**Interaction partners of L444P versus wild-type glucocerebrosidase in human HEK293 Flp-In T-REx cells**

L444P is a destabilising glucocerebrosidase (GBA1) mutation causing severe Gaucher disease. Tagged wild-type and L444P enzyme were induced in human HEK293 Flp-In T-REx cells and pulled down with anti-FLAG resin to see which associated proteins change with the mutation.

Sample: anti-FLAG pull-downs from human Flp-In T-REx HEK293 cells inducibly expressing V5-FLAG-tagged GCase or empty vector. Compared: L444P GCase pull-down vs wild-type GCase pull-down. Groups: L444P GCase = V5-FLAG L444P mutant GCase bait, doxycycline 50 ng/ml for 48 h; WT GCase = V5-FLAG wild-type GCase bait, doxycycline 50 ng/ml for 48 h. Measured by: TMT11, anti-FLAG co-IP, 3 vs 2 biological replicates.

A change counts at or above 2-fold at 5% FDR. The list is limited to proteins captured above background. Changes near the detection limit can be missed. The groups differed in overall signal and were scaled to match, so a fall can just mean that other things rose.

Of 2780 proteins tested, none was higher and 11 lower in “L444P GCase” than in “WT GCase”.

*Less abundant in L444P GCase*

| gene | protein | fold | same direction in |
| --- | --- | --- | --- |
| GOLGA5 | Golgin subfamily A member 5 | 8.5x | 3/3 |
| MTMR3 | Phosphatidylinositol-3,5-bisphosphate 3-phosphatase MTMR3 | 6.2x | 3/3 |
| MTMR4 | Myotubularin-related protein 4 | 6.1x | 3/3 |
| SUPT6H | Transcription elongation factor SPT6 | 5.9x | 3/3 |
| STXBP1 | Syntaxin-binding protein 1 | 5.9x | 3/3 |
| TIMMDC1 | Complex I assembly factor TIMMDC1, mitochondrial | 4x | 3/3 |
| GBA1 | Lysosomal acid glucosylceramidase | 2.7x | 3/3 |
| XIAP | E3 ubiquitin-protein ligase XIAP | 2.6x | 3/3 |
| LMF2 | Lipase maturation factor 2 | 2.4x | 3/3 |
| CANX | Calnexin | 2.2x | 3/3 |
| NUP93 | Nuclear pore complex protein Nup93 | 2.1x | 3/3 |

The L444P bait itself is recovered about 2.7-fold less than wild type, and calnexin, NUP93, XIAP and LMF2 drop by about that much, so their loss may simply follow bait amount. GOLGA5, the myotubularin phosphatases MTMR3 and MTMR4, SUPT6H, STXBP1 and the complex I assembly factor TIMMDC1 fall further than the bait.